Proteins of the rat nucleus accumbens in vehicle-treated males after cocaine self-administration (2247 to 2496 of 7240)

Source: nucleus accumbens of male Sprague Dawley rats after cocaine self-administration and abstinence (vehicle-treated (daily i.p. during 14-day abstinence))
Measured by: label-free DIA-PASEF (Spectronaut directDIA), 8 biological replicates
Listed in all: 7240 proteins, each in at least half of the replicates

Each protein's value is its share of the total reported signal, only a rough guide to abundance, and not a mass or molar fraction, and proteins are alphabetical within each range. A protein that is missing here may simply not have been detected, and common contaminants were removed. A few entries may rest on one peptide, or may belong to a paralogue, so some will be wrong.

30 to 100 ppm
Abcb7 – Iron-sulfur clusters transporter ABCB7, mitochondrial
Abhd14b – Putative protein-lysine deacylase ABHD14B
Acad8 – Acyl-CoA dehydrogenase family, member 8
Acat2 – Acetyl-CoA acetyltransferase, cytosolic
Acsm5 – medium-chain acyl-CoA ligase
Akap12 – A-kinase anchor protein 12
Aldh1a1 – Aldehyde dehydrogenase 1A1
Aldoart2 – Fructose-bisphosphate aldolase
Ankrd46 – Ankyrin repeat domain-containing protein 46
Apoa1 – Apolipoprotein A-I
Apoa4 – Apolipoprotein A-IV
Arhgap23 – Rho GTPase activating protein 23
Arhgef12 – Rho guanine nucleotide exchange factor 12
Armc1 – Armadillo repeat-containing protein 1
Aspa – Aspartoacylase
Atrn – Attractin
Avl9 – AVL9 cell migration associated
Bag5 – BAG family molecular chaperone regulator 5
Borcs5 – BLOC-1-related complex subunit 5
C9h2orf88 – Small membrane A-kinase anchor protein
Ca4 – Carbonic anhydrase 4
Cacnb4 – Voltage-dependent L-type calcium channel subunit beta-4
Calu – Calumenin
Camkk1 – Calcium/calmodulin-dependent protein kinase kinase 1
Carhsp1 – Calcium-regulated heat stable protein 1
Cavin1 – Caveolae-associated protein 1
Cc2d1b – Coiled-coil and C2 domain-containing protein 1B
Ccdc115 – Coiled-coil domain containing 115
Ccdc175 – Coiled-coil domain-containing protein 175
Ccdc177 – Coiled-coil domain containing 177
Ccdc6 – Coiled-coil domain containing 6
Ccser2 – Coiled-coil serine-rich protein 2
Ccz1 – CCZ1 homolog B, vacuolar protein trafficking and biogenesis associated
Cd151 – CD151 antigen
Cdh2 – Cadherin-2
Celsr2 – Cadherin, EGF LAG seven-pass G-type receptor 2
Cenpv – Centromere protein V
Cfh – Complement factor H
Chchd4 – Mitochondrial intermembrane space import and assembly protein 40
Chmp2a – Charged multivesicular body protein 2a
Chmp5 – Charged multivesicular body protein 5
Clcn6 – Chloride channel protein
Cldn5 – Claudin-5
Cntn5 – Contactin-5
Col1a1 – Collagen alpha-1(I) chain
Col6a2 – Collagen type VI alpha 2 chain
Coq6 – Ubiquinone biosynthesis monooxygenase COQ6, mitochondrial
Creld1 – Protein disulfide isomerase Creld1
Crip2l2 – Cysteine-rich protein 2
Crtac1 – Cartilage acidic protein 1
Cryzl1 – Crystallin zeta like 1
Csde1 – Cold shock domain-containing protein E1
Csnk1g3 – Casein kinase I isoform gamma-3
Dctn3 – Dynactin subunit 3
Ddhd2 – DDHD domain containing 2
Depdc5 – DEP domain containing 5, GATOR1 subcomplex subunit
Dglucy – D-glutamate cyclase
Dhrs7b – Dehydrogenase/reductase SDR family member 7B
Dmwd – DM1 locus, WD repeat containing
Dnaja1 – DnaJ homolog subfamily A member 1
Dnajc13 – DnaJ heat shock protein family (Hsp40) member C13
Dnajc7 – DnaJ heat shock protein family (Hsp40) member C7
Dnal1 – Dynein axonemal light chain 1
Dnm3 – Dynamin-3
Efhd1 – EF-hand domain family, member D1
Eif3e – Eukaryotic translation initiation factor 3 subunit E
Eif3k – Eukaryotic translation initiation factor 3 subunit K
Eif3m – Eukaryotic translation initiation factor 3 subunit M
Eif4g2 – Eukaryotic translation initiation factor 4 gamma 2
Elp3 – Elongator complex protein 3
Eml4 – EMAP like 4
Epha4 – receptor protein-tyrosine kinase
Epha5 – receptor protein-tyrosine kinase
Epm2aip1 – EPM2A interacting protein 1
Erap1 – Endoplasmic reticulum aminopeptidase 1
Ergic3 – Endoplasmic reticulum-Golgi intermediate compartment protein
Esam – Endothelial cell-selective adhesion molecule
Etf1 – Eukaryotic peptide chain release factor subunit 1
Exoc1 – Exocyst complex component 1
Exoc2 – Exocyst complex component 2
Fam210a – Protein FAM210A
Fbxl16 – F-box/LRR-repeat protein 16
Ferry3 – FERRY endosomal RAB5 effector complex subunit 3
Fhl1 – Four and a half LIM domains protein 1
Flna – Filamin A
Fmnl1 – Formin-like 1
Foxp1 – Forkhead box P1
Frmd5 – FERM domain containing 5
G6pc1 – Amine oxidase
G6pdx – Glucose-6-phosphate 1-dehydrogenase
Gabrb3 – Gamma-aminobutyric acid receptor subunit beta-3
Gart – Trifunctional purine biosynthetic protein adenosine-3
Gga1 – Golgi associated, gamma adaptin ear containing, ARF binding protein 1
Ggt7 – Glutathione hydrolase 7
Gk – Glycerol kinase
Gla – Alpha-galactosidase
Glrx3 – Glutaredoxin-3
Gna13 – Guanine nucleotide-binding protein subunit alpha-13
Gng4 – Guanine nucleotide-binding protein subunit gamma
Gng5 – Guanine nucleotide-binding protein G(I)/G(S)/G(O) subunit gamma-5
Golga7b – Golgin A7 family, member B
Gpc4 – Glypican 4
Gprin3 – GPRIN family member 3
Gpx1 – Glutathione peroxidase 1
Gpx4 – Phospholipid hydroperoxide glutathione peroxidase
Gria3 – Glutamate receptor
Grm2 – Metabotropic glutamate receptor 2
Grm7 – Metabotropic glutamate receptor 7
Gsr – Glutathione reductase
Gtf2b – Transcription initiation factor IIB
Higd2a – HIG1 hypoxia inducible domain family, member 2A
Hint3 – Adenosine 5'-monophosphoramidase HINT3
Hip1r – Huntingtin interacting protein 1 related
Hlcs – Holocarboxylase synthetase
Hnrnpa0 – Heterogeneous nuclear ribonucleoprotein A0
Hsdl1 – Inactive hydroxysteroid dehydrogenase-like protein 1
Hspa1a/Hspa1b – Heat shock 70 kDa protein 1A
Hspa2 – Heat shock-related 70 kDa protein 2
Id4 – DNA-binding protein inhibitor ID-4
Igsf21 – Immunoglobulin superfamily member 21
Isoc2a – Isochorismatase domain containing 2A
Itgav – Integrin subunit alpha V
Itgb8 – Integrin beta
Katnal1 – Katanin p60 ATPase-containing subunit A-like 1
Kif1a – Kinesin-like protein KIF1A
Kifbp – KIF-binding protein
L2hgdh – L-2-hydroxyglutarate dehydrogenase, mitochondrial
Lactb – Lactamase, beta
Lamtor2 – Late endosomal/lysosomal adaptor, MAPK and MTOR activator 2
Lrrc57 – Leucine-rich repeat-containing protein 57
Lsm8 – U6 snRNA-associated Sm-like protein LSm8
Lyplal1 – palmitoyl-protein hydrolase
Madd – MAP kinase-activating death domain protein
Magi1 – Membrane associated guanylate kinase, WW and PDZ domain containing 1
Map1s – Microtubule-associated protein 1S
Mark3 – non-specific serine/threonine protein kinase
Mars1 – Methionine--tRNA ligase, cytoplasmic
Mccc1 – Methylcrotonyl-CoA carboxylase subunit 1
Mesd – LRP chaperone MESD
Mien1 – Migration and invasion enhancer 1
Mmaa – Metabolism of cobalamin associated A
Mri1 – Methylthioribose-1-phosphate isomerase
Mrpl1 – Large ribosomal subunit protein uL1m
Mrpl13 – Mitochondrial ribosomal protein L13
Mrps22 – Mitochondrial ribosomal protein S22
Mrps27 – Mitochondrial ribosomal protein S27
Mrtfa – Myocardin related transcription factor A
Mvp – Major vault protein
Myef2 – Myelin expression factor 2
Ndel1 – Nuclear distribution protein nudE-like 1
Ndufa1 – NADH dehydrogenase [ubiquinone] 1 alpha subcomplex subunit 1
Ndufb3 – NADH dehydrogenase [ubiquinone] 1 beta subcomplex subunit 3
Nfs1 – Cysteine desulfurase
Nipsnap3a – Nipsnap homolog 3A (C. elegans)
Nit1 – Deaminated glutathione amidase
Nmt1 – Glycylpeptide N-tetradecanoyltransferase 1
Npepl1 – Aminopeptidase-like 1
Nudt11 – diphosphoinositol-polyphosphate diphosphatase
Nup188 – Nucleoporin NUP188
Nup88 – Nuclear pore complex protein Nup88
Nup93 – Nuclear pore complex protein Nup93
Nup98 – Nuclear pore complex protein Nup98-Nup96
Oga – Protein O-GlcNAcase
Pabpc4 – Polyadenylate-binding protein
Pdcd6 – Programmed cell death protein 6
Pde4d – 3',5'-cyclic-AMP phosphodiesterase 4D
Pde4dip – Phosphodiesterase 4D interacting protein
Pdia4 – Protein disulfide-isomerase
Pgbd5 – PiggyBac transposable element derived 5
Pip5k1c – Phosphatidylinositol-4-phosphate 5-kinase type 1 gamma
Plppr4 – Phospholipid phosphatase related 4
Plxna4 – Plexin A4
Pmm2 – Phosphomannomutase
Pnpla8 – Calcium-independent phospholipase A2-gamma
Ppa2 – inorganic diphosphatase
Prrt3 – Proline-rich transmembrane protein 3
Psap – Prosaposin
Psmd6 – 26S proteasome non-ATPase regulatory subunit 6
Ptdss2 – Phosphatidylserine synthase 2
Ptpn23 – Protein tyrosine phosphatase, non-receptor type 23
Rab24 – Max dimerization protein 3
Rab9b – RAB9B, member RAS oncogene family
Rack1 – Small ribosomal subunit protein RACK1
Ralgapa1 – Ral GTPase activating protein catalytic subunit alpha 1
Rasa1 – Ras GTPase-activating protein 1
Rasal2 – RAS protein activator like 2
Rbm5 – RNA-binding protein 5
Rcan1 – Calcipressin-1
Reep1 – Receptor expression-enhancing protein
Rexo2 – Oligoribonuclease, mitochondrial
Rpl28 – Large ribosomal subunit protein eL28
Rps12l9 – 40S ribosomal protein S12
Rps23 – Small ribosomal subunit protein uS12
Scarb2 – Lysosome membrane protein 2
Sdhd – Succinate dehydrogenase [ubiquinone] cytochrome b small subunit, mitochondrial
Sec61a2 – SEC61 translocon subunit alpha 2
Sf3b4 – Splicing factor 3B subunit 4
Sh2d5 – SH2 domain containing 5
Sh3glb1 – Endophilin-B1
Shank1 – SH3 and multiple ankyrin repeat domains protein 1
Shroom2 – Shroom family member 2
Slc16a7 – Monocarboxylate transporter 2
Slc25a27 – Solute carrier family 25, member 27
Slc27a1 – long-chain-fatty-acid--CoA ligase
Slc27a4 – long-chain-fatty-acid--CoA ligase
Slc30a9 – Proton-coupled zinc antiporter SLC30A9, mitochondrial
Slc44a2 – Choline transporter-like protein
Slc6a4 – Sodium-dependent serotonin transporter
Slc6a9 – Sodium- and chloride-dependent glycine transporter 1
Slc7a14 – Solute carrier family 7, member 14
Slc7a8 – Large neutral amino acids transporter small subunit 2
Slmap – Sarcolemma associated protein
Sorbs1 – Sorbin and SH3 domain containing 1
Sort1 – Sortilin
Spag9 – Sperm associated antigen 9
Sparc – SPARC
Srm – Spermidine synthase
Srrm2 – Serine/arginine repetitive matrix 2
Stmn2 – Stathmin-2
Strn4 – Striatin 4
Suclg2 – Succinate--CoA ligase
Supt5h – Transcription elongation factor SPT5
Syt12 – Synaptotagmin-12
Tbc1d10b – TBC1 domain family, member 10b
Tbc1d9 – TBC1 domain family member 9
Tfg – Trafficking from ER to golgi regulator
Tmed10 – Transmembrane emp24 domain-containing protein 10
Tmem109 – Voltage-gated monoatomic cation channel TMEM109
Tmx2 – Thioredoxin-related transmembrane protein 2
Tnik – non-specific serine/threonine protein kinase
Trappc4 – Trafficking protein particle complex subunit
Tspan2 – Tetraspanin-2
Tspyl4 – TSPY-like 4
Tusc2 – Tumor suppressor 2, mitochondrial calcium regulator
Ubap2l – Ubiquitin associated protein 2-like
Ube2i – SUMO-conjugating enzyme UBC9
Ube2z – Ubiquitin-conjugating enzyme E2 Z
Ube4b – Ubiquitin conjugation factor E4
Usp12 – ubiquitinyl hydrolase 1
Usp47 – Ubiquitin carboxyl-terminal hydrolase 47
Usp7 – Ubiquitin carboxyl-terminal hydrolase 7
Usp9x – ubiquitinyl hydrolase 1
Vipas39 – Spermatogenesis-defective protein 39 homolog
Vma21 – Vacuolar ATPase assembly factor VMA21
Vps35l – VPS35 endosomal protein-sorting factor-like
Vps45 – Vacuolar protein sorting-associated protein 45
Vps51 – Vacuolar protein sorting-associated protein 51 homolog
Washc4 – WASH complex subunit 4
Wbp2 – WW domain binding protein 2
Wdr47 – WD repeat domain 47